## Total proteome of Escherichia coli K-12 DH5α in lag phase in M9LB medium (rows 1–434 of 1738)

E. coli DH5α cells were grown in M9 minimal salts with 10% LB and harvested at an optical density of 0.1, shortly after dilution from an overnight culture, which the study calls lag phase. The culture was UV-irradiated at 254 nm to cross-link RNA to protein, and the total proteome was taken from the cell lysate before any RNA-protein enrichment. Peptides were quantified with TMT isobaric tags.

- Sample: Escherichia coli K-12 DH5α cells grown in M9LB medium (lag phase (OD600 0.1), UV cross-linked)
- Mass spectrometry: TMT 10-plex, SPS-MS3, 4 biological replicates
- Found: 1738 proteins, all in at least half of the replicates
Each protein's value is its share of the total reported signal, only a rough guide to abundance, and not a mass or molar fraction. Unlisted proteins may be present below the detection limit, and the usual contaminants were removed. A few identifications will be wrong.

Rank	Symbol	Protein name	Amount (ppm)
1	tufB	Elongation factor Tu 2	12000
2	rpsA	Small ribosomal subunit protein bS1	10000
3	ompA	Outer membrane protein A	9100
4	fusA	Elongation factor G	8700
5	ompC	Outer membrane porin C	7900
6	gapA	Glyceraldehyde-3-phosphate dehydrogenase A	7400
7	tig	Trigger factor	6800
8	rpoB	DNA-directed RNA polymerase subunit beta	5800
9	glyA	Serine hydroxymethyltransferase	5700
10	eno	Enolase	5500
11	rplB	Large ribosomal subunit protein uL2	5400
12	groEL	Chaperonin GroEL	5300
13	rplC	Large ribosomal subunit protein uL3	5100
14	rpsG	Small ribosomal subunit protein uS7	4800
15	rplI	Large ribosomal subunit protein bL9	4700
16	aceE	Pyruvate dehydrogenase E1 component	4600
17	rpoC	DNA-directed RNA polymerase subunit beta'	4500
18	icd	Isocitrate dehydrogenase [NADP]	4400
19	purA	Adenylosuccinate synthetase	4400
20	rplD	Large ribosomal subunit protein uL4	4400
21	dnaK	Chaperone protein DnaK	4300
22	rpsB	Small ribosomal subunit protein uS2	4200
23	rplE	Large ribosomal subunit protein uL5	4200
24	tsf	Elongation factor Ts	4100
25	metE	5-methyltetrahydropteroyltriglutamate--homocysteine methyltransferase	4100
26	clpB	Chaperone protein ClpB	3900
27	rpsD	Small ribosomal subunit protein uS4	3900
28	purH	Bifunctional purine biosynthesis protein PurH	3800
29	pgk	Phosphoglycerate kinase	3800
30	pflB	Formate acetyltransferase 1	3800
31	rplO	Large ribosomal subunit protein uL15	3800
32	ompF	Outer membrane porin F	3800
33	lpdA	Dihydrolipoyl dehydrogenase	3800
34	gpmA	2,3-bisphosphoglycerate-dependent phosphoglycerate mutase	3700
35	gnd	6-phosphogluconate dehydrogenase, decarboxylating	3700
36	rplA	Large ribosomal subunit protein uL1	3700
37	rplV	Large ribosomal subunit protein uL22	3600
38	gadA	Glutamate decarboxylase alpha	3600
39	adhE	Bifunctional aldehyde-alcohol dehydrogenase AdhE	3600
40	atpA	ATP synthase subunit alpha	3600
41	rpsC	Small ribosomal subunit protein uS3	3600
42	dppA	Dipeptide-binding protein	3400
43	gltB	Glutamate synthase [NADPH] large chain	3400
44	ileS	Isoleucine--tRNA ligase	3300
45	cysK	Cysteine synthase A	3300
46	infB	Translation initiation factor IF-2	3300
47	rpsM	Small ribosomal subunit protein uS13	3200
48	alaS	Alanine--tRNA ligase	3200
49	pykF	Pyruvate kinase I	3100
50	pyrG	CTP synthase	3100
51	rplT	Large ribosomal subunit protein bL20	3100
52	cysI	Sulfite reductase [NADPH] hemoprotein beta-component	3100
53	aceF	Dihydrolipoyllysine-residue acetyltransferase component of pyruvate dehydrogenase complex	3000
54	atpD	ATP synthase subunit beta	3000
55	ompX	Outer membrane protein X	2900
56	talB	Transaldolase B	2900
57	pheT	Phenylalanine--tRNA ligase beta subunit	2900
58	glyS	Glycine--tRNA ligase beta subunit	2800
59	rpsF	Small ribosomal subunit protein bS6	2800
60	tktA	Transketolase 1	2600
61	rplX	Large ribosomal subunit protein uL24	2600
62	asnB	Asparagine synthetase B [glutamine-hydrolyzing]	2600
63	ftsH	ATP-dependent zinc metalloprotease FtsH	2600
64	yncE	Uncharacterized protein YncE	2600
65	rpoA	DNA-directed RNA polymerase subunit alpha	2500
66	pnp	Polyribonucleotide nucleotidyltransferase	2500
67	rplM	Large ribosomal subunit protein uL13	2500
68	rpsE	Small ribosomal subunit protein uS5	2500
69	rpsI	Small ribosomal subunit protein uS9	2500
70	nusA	Transcription termination/antitermination protein NusA	2500
71	asnS	Asparagine--tRNA ligase	2500
72	rpmA	Large ribosomal subunit protein bL27	2500
73	leuS	Leucine--tRNA ligase	2500
74	ptsI	Phosphoenolpyruvate-protein phosphotransferase	2400
75	typA	GTP-binding protein TypA/BipA	2400
76	pheA	Bifunctional chorismate mutase/prephenate dehydratase	2400
77	ahpC	Alkyl hydroperoxide reductase C	2400
78	hns	DNA-binding protein H-NS	2400
79	rplF	Large ribosomal subunit protein uL6	2300
80	lon	Lon protease	2300
81	valS	Valine--tRNA ligase	2300
82	carB	Carbamoyl phosphate synthase large chain	2300
83	pepD	Cytosol non-specific dipeptidase	2300
84	lysS	Lysine--tRNA ligase	2300
85	purL	Phosphoribosylformylglycinamidine synthase	2300
86	rplR	Large ribosomal subunit protein uL18	2200
87	kduD	2-dehydro-3-deoxy-D-gluconate 5-dehydrogenase	2200
88	topA	DNA topoisomerase 1	2200
89	rho	Transcription termination factor Rho	2200
90	leuA	2-isopropylmalate synthase	2200
91	acnB	Aconitate hydratase B	2200
92	ompT	Protease 7	2100
93	guaB	Inosine-5'-monophosphate dehydrogenase	2100
94	secA	Protein translocase subunit SecA	2100
95	rpsN	Small ribosomal subunit protein uS14	2000
96	accC	Biotin carboxylase	2000
97	rpsH	Small ribosomal subunit protein uS8	2000
98	ppc	Phosphoenolpyruvate carboxylase	2000
99	leuC	3-isopropylmalate dehydratase large subunit	2000
100	metG	Methionine--tRNA ligase	2000
101	glpD	Aerobic glycerol-3-phosphate dehydrogenase	2000
102	dps	DNA protection during starvation protein	2000
103	rpsS	Small ribosomal subunit protein uS19	2000
104	eda	KHG/KDPG aldolase	2000
105	glpK	Glycerol kinase	2000
106	yjbJ	UPF0337 protein YjbJ	1900
107	sucB	Dihydrolipoyllysine-residue succinyltransferase component of 2-oxoglutarate dehydrogenase complex	1900
108	rplQ	Large ribosomal subunit protein bL17	1900
109	sucC	Succinate--CoA ligase [ADP-forming] subunit beta	1900
110	serA	D-3-phosphoglycerate dehydrogenase	1900
111	osmC	Peroxiredoxin OsmC	1900
112	ettA	Energy-dependent translational throttle protein EttA	1900
113	nrdA	Ribonucleoside-diphosphate reductase 1 subunit alpha	1900
114	bamA	Outer membrane protein assembly factor BamA	1900
115	iscS	Cysteine desulfurase IscS	1900
116	gyrA	DNA gyrase subunit A	1900
117	rpsT	Small ribosomal subunit protein bS20	1900
118	sucA	2-oxoglutarate dehydrogenase E1 component	1900
119	purT	Formate-dependent phosphoribosylglycinamide formyltransferase	1900
120	adk	Adenylate kinase	1800
121	sucD	Succinate--CoA ligase [ADP-forming] subunit alpha	1800
122	proS	Proline--tRNA ligase	1800
123	ppiD	Periplasmic chaperone PpiD	1800
124	guaA	GMP synthase [glutamine-hydrolyzing]	1800
125	rpsL	Small ribosomal subunit protein uS12	1800
126	rplN	Large ribosomal subunit protein uL14	1800
127	aspS	Aspartate--tRNA ligase	1800
128	ppa	Inorganic pyrophosphatase	1800
129	gyrB	DNA gyrase subunit B	1700
130	rplS	Large ribosomal subunit protein bL19	1700
131	groES	Co-chaperonin GroES	1700
132	mdh	Malate dehydrogenase	1700
133	cysP	Thiosulfate-binding protein	1700
134	pheS	Phenylalanine--tRNA ligase alpha subunit	1700
135	sodA	Superoxide dismutase [Mn]	1700
136	cspA	Cold shock protein CspA	1700
137	purB	Adenylosuccinate lyase	1700
138	htpG	Chaperone protein HtpG	1700
139	thrS	Threonine--tRNA ligase	1700
140	pgm	Phosphoglucomutase	1700
141	serC	Phosphoserine aminotransferase	1700
142	tcyJ	L-cystine-binding protein TcyJ	1600
143	rne	Ribonuclease E	1600
144	purD	Phosphoribosylamine--glycine ligase	1600
145	rpsK	Small ribosomal subunit protein uS11	1600
146	grxB	Glutaredoxin 2	1600
147	talA	Transaldolase A	1600
148	hisS	Histidine--tRNA ligase	1600
149	kdgK	2-dehydro-3-deoxygluconokinase	1600
150	pgi	Glucose-6-phosphate isomerase	1600
151	prlC	Oligopeptidase A	1600
152	purC	Phosphoribosylaminoimidazole-succinocarboxamide synthase	1600
153	fbaA	Fructose-bisphosphate aldolase class 2	1600
154	yeaG	Serine/threonine kinase YeaG	1600
155	glnS	Glutamine--tRNA ligase	1600
156	kbp	Potassium binding protein Kbp	1600
157	tpiA	Triosephosphate isomerase	1600
158	oppA	Periplasmic oligopeptide-binding protein OppA	1600
159	lepA	Elongation factor 4	1600
160	zwf	Glucose-6-phosphate 1-dehydrogenase	1600
161	atpG	ATP synthase gamma chain	1500
162	rpsQ	Small ribosomal subunit protein uS17	1500
163	rplU	Large ribosomal subunit protein bL21	1500
164	deaD	ATP-dependent RNA helicase DeaD	1500
165	thrA	Bifunctional aspartokinase/homoserine dehydrogenase 1	1500
166	aspC	Aspartate aminotransferase	1500
167	mreB	Cell shape-determining protein MreB	1500
168	rplJ	Large ribosomal subunit protein uL10	1500
169	ackA	Acetate kinase	1500
170	osmY	Osmotically-inducible protein Y	1500
171	serS	Serine--tRNA ligase	1500
172	gltA	Citrate synthase	1500
173	rplW	Large ribosomal subunit protein uL23	1500
174	glf	UDP-galactopyranose mutase	1500
175	prc	Tail-specific protease	1500
176	kduI	4-deoxy-L-threo-5-hexosulose-uronate ketol-isomerase	1500
177	argG	Argininosuccinate synthase	1500
178	ydgH	Protein YdgH	1400
179	ilvC	Ketol-acid reductoisomerase (NADP(+))	1400
180	glnH	Glutamine-binding periplasmic protein	1400
181	hflC	Modulator of FtsH protease HflC	1400
182	crr	PTS system glucose-specific EIIA component	1400
183	gpmI	2,3-bisphosphoglycerate-independent phosphoglycerate mutase	1400
184	rpsP	Small ribosomal subunit protein bS16	1400
185	kdsA	2-dehydro-3-deoxyphosphooctonate aldolase	1400
186	rnb	Exoribonuclease 2	1400
187	frr	Ribosome-recycling factor	1400
188	gltD	Glutamate synthase [NADPH] small chain	1400
189	thrC	Threonine synthase	1400
190	artI	Putative ABC transporter arginine-binding protein 2	1400
191	hslU	ATP-dependent protease ATPase subunit HslU	1400
192	pstS	Phosphate-binding protein PstS	1400
193	hldD	ADP-L-glycero-D-manno-heptose-6-epimerase	1400
194	cysJ	Sulfite reductase [NADPH] flavoprotein alpha-component	1400
195	argS	Arginine--tRNA ligase	1400
196	rplY	Large ribosomal subunit protein bL25	1400
197	gdhA	NADP-specific glutamate dehydrogenase	1300
198	deoB	Phosphopentomutase	1300
199	ygfZ	tRNA-modifying protein YgfZ	1300
200	lipA	Lipoyl synthase	1300
201	clpA	ATP-dependent Clp protease ATP-binding subunit ClpA	1300
202	prfB	Peptide chain release factor RF2	1300
203	tpx	Thiol peroxidase	1300
204	deoD	Purine nucleoside phosphorylase DeoD-type	1300
205	speA	Biosynthetic arginine decarboxylase	1300
206	metK	S-adenosylmethionine synthase	1300
207	ppiB	Peptidyl-prolyl cis-trans isomerase B	1300
208	pfkA	ATP-dependent 6-phosphofructokinase isozyme 1	1300
209	rpmE	Large ribosomal subunit protein bL31	1300
210	polA	DNA polymerase I	1300
211	pal	Peptidoglycan-associated lipoprotein	1300
212	dacA	D-alanyl-D-alanine carboxypeptidase DacA	1300
213	der	GTPase Der	1300
214	infC	Translation initiation factor IF-3	1200
215	tolB	Tol-Pal system protein TolB	1200
216	pta	Phosphate acetyltransferase	1200
217	dapD	2,3,4,5-tetrahydropyridine-2,6-dicarboxylate N-succinyltransferase	1200
218	mdoG	Glucans biosynthesis protein G	1200
219	gltX	Glutamate--tRNA ligase	1200
220	accD	Acetyl-coenzyme A carboxylase carboxyl transferase subunit beta	1200
221	clpX	ATP-dependent Clp protease ATP-binding subunit ClpX	1200
222	fabI	Enoyl-[acyl-carrier-protein] reductase [NADH] FabI	1200
223	rplK	Large ribosomal subunit protein uL11	1200
224	pepN	Aminopeptidase N	1200
225	grpE	Protein GrpE	1200
226	manX	PTS system mannose-specific EIIAB component	1200
227	cspC	Cold shock-like protein CspC	1200
228	fdoG	Formate dehydrogenase-O major subunit	1200
229	glnA	Glutamine synthetase	1200
230	hisD	Histidinol dehydrogenase	1200
231	acnA	Aconitate hydratase A	1200
232	purM	Phosphoribosylformylglycinamidine cyclo-ligase	1200
233	udp	Uridine phosphorylase	1200
234	hisG	ATP phosphoribosyltransferase	1200
235	proA	Gamma-glutamyl phosphate reductase	1200
236	ahpF	Alkyl hydroperoxide reductase subunit F	1200
237	nuoC	NADH-quinone oxidoreductase subunit C/D	1200
238	leuB	3-isopropylmalate dehydrogenase	1200
239	katG	Catalase-peroxidase	1200
240	rpmG	Large ribosomal subunit protein bL33	1100
241	pdxB	Erythronate-4-phosphate dehydrogenase	1100
242	accA	Acetyl-coenzyme A carboxylase carboxyl transferase subunit alpha	1100
243	poxB	Pyruvate dehydrogenase [ubiquinone]	1100
244	surA	Chaperone SurA	1100
245	rpsU	Small ribosomal subunit protein bS21	1100
246	tyrB	Aromatic-amino-acid aminotransferase	1100
247	rhlE	ATP-dependent RNA helicase RhlE	1100
248	lptD	LPS-assembly protein LptD	1100
249	tyrS	Tyrosine--tRNA ligase	1100
250	ygiW	Protein YgiW	1100
251	fkpA	FKBP-type peptidyl-prolyl cis-trans isomerase FkpA	1100
252	sbp	Sulfate-binding protein	1100
253	slyD	FKBP-type peptidyl-prolyl cis-trans isomerase SlyD	1100
254	tolC	Outer membrane protein TolC	1100
255	arcA	Aerobic respiration control protein ArcA	1100
256	gltI	Glutamate/aspartate import solute-binding protein	1100
257	ftsZ	Cell division protein FtsZ	1100
258	yhgF	Protein YhgF	1100
259	potD	Spermidine/putrescine-binding periplasmic protein	1100
260	yggE	Uncharacterized protein YggE	1100
261	glmS	Glutamine--fructose-6-phosphate aminotransferase [isomerizing]	1100
262	pykA	Pyruvate kinase II	1100
263	nuoG	NADH-quinone oxidoreductase subunit G	1100
264	rpmB	Large ribosomal subunit protein bL28	1100
265	ybeZ	PhoH-like protein	1100
266	rnr	Ribonuclease R	1100
267	ptsH	Phosphocarrier protein HPr	1100
268	degP	Periplasmic serine endoprotease DegP	1000
269	asd	Aspartate-semialdehyde dehydrogenase	1000
270	glmM	Phosphoglucosamine mutase	1000
271	katE	Catalase HPII	1000
272	thrB	Homoserine kinase	1000
273	rluC	Ribosomal large subunit pseudouridine synthase C	1000
274	nadE	NH(3)-dependent NAD(+) synthetase	1000
275	efeO	Iron uptake system component EfeO	1000
276	artJ	ABC transporter arginine-binding protein 1	1000
277	rpsJ	Small ribosomal subunit protein uS10	1000
278	prs	Ribose-phosphate pyrophosphokinase	1000
279	tyrA	T-protein	1000
280	aroG	Phospho-2-dehydro-3-deoxyheptonate aldolase, Phe-sensitive	1000
281	hisB	Histidine biosynthesis bifunctional protein HisB	1000
282	rplP	Large ribosomal subunit protein uL16	1000
283	dacC	D-alanyl-D-alanine carboxypeptidase DacC	1000
284	pepA	Cytosol aminopeptidase	1000
285	hpt	Hypoxanthine phosphoribosyltransferase	1000
286	panC	Pantothenate synthetase	1000
287	lpp	Major outer membrane lipoprotein Lpp	990
288	rbsB	Ribose import binding protein RbsB	990
289	rpoD	RNA polymerase sigma factor RpoD	990
290	hemL	Glutamate-1-semialdehyde 2,1-aminomutase	990
291	fruB	Multiphosphoryl transfer protein	980
292	gcd	Quinoprotein glucose dehydrogenase	980
293	rfbA	Glucose-1-phosphate thymidylyltransferase 1	980
294	rhlB	ATP-dependent RNA helicase RhlB	980
295	fbaB	Fructose-bisphosphate aldolase class 1	980
296	hdeA	Acid stress chaperone HdeA	970
297	galF	UTP--glucose-1-phosphate uridylyltransferase	960
298	rfbB	dTDP-glucose 4,6-dehydratase 1	960
299	tktB	Transketolase 2	950
300	hdeB	Acid stress chaperone HdeB	950
301	hflK	Modulator of FtsH protease HflK	950
302	aceA	Isocitrate lyase	950
303	pmbA	Metalloprotease PmbA	950
304	fumA	Fumarate hydratase class I, aerobic	940
305	leuD	3-isopropylmalate dehydratase small subunit	930
306	tas	Protein tas	920
307	rpmF	Large ribosomal subunit protein bL32	920
308	suhB	Nus factor SuhB	910
309	yicC	Endoribonuclease YicC	910
310	srmB	ATP-dependent RNA helicase SrmB	900
311	trxA	Thioredoxin 1	900
312	ychF	Ribosome-binding ATPase YchF	900
313	hisA	1-(5-phosphoribosyl)-5-[(5-phosphoribosylamino)methylideneamino] imidazole-4-carboxamide isomerase	900
314	rplL	Large ribosomal subunit protein bL12	900
315	minD	Septum site-determining protein MinD	900
316	secD	Protein translocase subunit SecD	890
317	glyQ	Glycine--tRNA ligase alpha subunit	890
318	cpxR	Transcriptional regulatory protein CpxR	890
319	trpS	Tryptophan--tRNA ligase	890
320	cirA	Colicin I receptor	890
321	kbl	2-amino-3-ketobutyrate coenzyme A ligase	880
322	uspE	Universal stress protein E	870
323	yaeH	UPF0325 protein YaeH	870
324	cysN	Sulfate adenylyltransferase subunit 1	870
325	recA	Protein RecA	860
326	cysH	Phosphoadenosine 5'-phosphosulfate reductase	860
327	dsbA	Thiol:disulfide interchange protein DsbA	860
328	hchA	Protein/nucleic acid deglycase 1	860
329	metQ	D-methionine-binding lipoprotein MetQ	860
330	hupA	DNA-binding protein HU-alpha	850
331	ddlA	D-alanine--D-alanine ligase A	850
332	murA	UDP-N-acetylglucosamine 1-carboxyvinyltransferase	850
333	ndh	Type II NADH:quinone oxidoreductase	840
334	tabA	Toxin-antitoxin biofilm protein TabA	840
335	nfsB	Oxygen-insensitive NAD(P)H nitroreductase	840
336	deoC	Deoxyribose-phosphate aldolase	840
337	damX	Cell division protein DamX	840
338	bglX	Periplasmic beta-glucosidase	840
339	ffh	Signal recognition particle protein	840
340	prfC	Peptide chain release factor RF3	840
341	fabG	3-oxoacyl-[acyl-carrier-protein] reductase FabG	830
342	hisC	Histidinol-phosphate aminotransferase	830
343	nuoF	NADH-quinone oxidoreductase subunit F	830
344	yfiF	Uncharacterized tRNA/rRNA methyltransferase YfiF	830
345	rpsR	Small ribosomal subunit protein bS18	830
346	cysD	Sulfate adenylyltransferase subunit 2	830
347	skp	Chaperone protein Skp	830
348	ispG	4-hydroxy-3-methylbut-2-en-1-yl diphosphate synthase (flavodoxin)	820
349	elaB	Protein ElaB	820
350	rpsO	Small ribosomal subunit protein uS15	820
351	cysS	Cysteine--tRNA ligase	810
352	gcvP	Glycine dehydrogenase (decarboxylating)	810
353	fruK	1-phosphofructokinase	800
354	bamC	Outer membrane protein assembly factor BamC	800
355	pepB	Peptidase B	800
356	upp	Uracil phosphoribosyltransferase	790
357	bcp	Peroxiredoxin Bcp	790
358	dnaJ	Chaperone protein DnaJ	790
359	lrp	Leucine-responsive regulatory protein	790
360	uspA	Universal stress protein A	780
361	trpB	Tryptophan synthase beta chain	780
362	ydgA	Protein YdgA	770
363	degQ	Periplasmic pH-dependent serine endoprotease DegQ	770
364	xthA	Exodeoxyribonuclease III	760
365	ygiF	Inorganic triphosphatase	760
366	miaB	tRNA-2-methylthio-N(6)-dimethylallyladenosine synthase	760
367	rpmD	Large ribosomal subunit protein uL30	760
368	dnaA	Chromosomal replication initiator protein DnaA	750
369	rpiA	Ribose-5-phosphate isomerase A	750
370	ybiS	Probable L,D-transpeptidase YbiS	740
371	fabA	3-hydroxydecanoyl-[acyl-carrier-protein] dehydratase	740
372	cbpA	Curved DNA-binding protein	740
373	metL	Bifunctional aspartokinase/homoserine dehydrogenase 2	740
374	ybiT	Probable ATP-binding protein YbiT	740
375	yfbU	UPF0304 protein YfbU	730
376	rapA	RNA polymerase-associated protein RapA	730
377	ptsG	PTS system glucose-specific EIICB component	730
378	wrbA	NAD(P)H dehydrogenase (quinone)	720
379	greA	Transcription elongation factor GreA	720
380	fepA	Ferrienterobactin receptor	720
381	can	Carbonic anhydrase 2	720
382	livJ	Leu/Ile/Val-binding protein	720
383	gss	Bifunctional glutathionylspermidine synthetase/amidase	720
384	gadC	Glutamate/gamma-aminobutyrate antiporter	720
385	dksA	RNA polymerase-binding transcription factor DksA	720
386	pckA	Phosphoenolpyruvate carboxykinase (ATP)	710
387	hisJ	Histidine-binding periplasmic protein	700
388	atpH	ATP synthase subunit delta	700
389	carA	Carbamoyl phosphate synthase small chain	700
390	tgt	Queuine tRNA-ribosyltransferase	700
391	slyB	Outer membrane lipoprotein SlyB	700
392	acrA	Multidrug efflux pump subunit AcrA	690
393	hemE	Uroporphyrinogen decarboxylase	690
394	yggX	Probable Fe(2+)-trafficking protein	680
395	glmU	Bifunctional protein GlmU	680
396	fabB	3-oxoacyl-[acyl-carrier-protein] synthase 1	680
397	pgl	6-phosphogluconolactonase	680
398	hisF	Imidazole glycerol phosphate synthase subunit HisF	680
399	pepT	Peptidase T	670
400	trpA	Tryptophan synthase alpha chain	670
401	gatY	D-tagatose-1,6-bisphosphate aldolase subunit GatY	670
402	dkgA	Methylglyoxal reductase DkgA	670
403	yidC	Membrane protein insertase YidC	670
404	nusG	Transcription termination/antitermination protein NusG	670
405	pepQ	Xaa-Pro dipeptidase	660
406	cpoB	Cell division coordinator CpoB	660
407	add	Adenosine deaminase	660
408	dppF	Dipeptide transport ATP-binding protein DppF	660
409	sdhA	Succinate dehydrogenase flavoprotein subunit	660
410	mfd	Transcription-repair-coupling factor	660
411	pssA	CDP-diacylglycerol--serine O-phosphatidyltransferase PssA	650
412	rlmN	Dual-specificity RNA methyltransferase RlmN	650
413	speB	Agmatinase	650
414	malP	Maltodextrin phosphorylase	650
415	fabZ	3-hydroxyacyl-[acyl-carrier-protein] dehydratase FabZ	650
416	dld	Quinone-dependent D-lactate dehydrogenase	650
417	yeeN	Probable transcriptional regulatory protein YeeN	650
418	yeiP	Elongation factor P-like protein	650
419	purF	Amidophosphoribosyltransferase	640
420	aroA	3-phosphoshikimate 1-carboxyvinyltransferase	640
421	mnmA	tRNA-specific 2-thiouridylase MnmA	640
422	asnA	Aspartate--ammonia ligase	640
423	ghrB	Glyoxylate/hydroxypyruvate reductase B	640
424	crp	DNA-binding transcriptional dual regulator CRP	640
425	rpoS	RNA polymerase sigma factor RpoS	640
426	zapG	Z-ring associated protein G	640
427	fabF	3-oxoacyl-[acyl-carrier-protein] synthase 2	630
428	obgE	GTPase ObgE/CgtA	630
429	acpP	Acyl carrier protein	630
430	trhP	tRNA hydroxylation protein P	630
431	mrp	Iron-sulfur cluster carrier protein	630
432	tldD	Metalloprotease TldD	630
433	trxB	Thioredoxin reductase	630
434	lpoA	Penicillin-binding protein activator LpoA	620

Translation machinery dominates the top of the list, with elongation factors Tu and G, ribosomal protein S1 and many other ribosomal proteins. Glycolytic enzymes such as GapA, enolase and Pgk and the outer membrane proteins OmpA and OmpC are also among the most abundant, as expected for a growing E. coli culture.